Neurospora crassa Oligosaccharyl transferase subunit (NCU03995)

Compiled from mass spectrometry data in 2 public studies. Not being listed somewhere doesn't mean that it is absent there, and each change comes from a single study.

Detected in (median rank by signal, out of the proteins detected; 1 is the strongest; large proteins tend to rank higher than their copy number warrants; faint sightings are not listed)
- cultured cells	#1200 of 3600 (1 study)
- mycelium	#2000 of 3600 (1 study)
- conidia	#2200 of 3600 (1 study)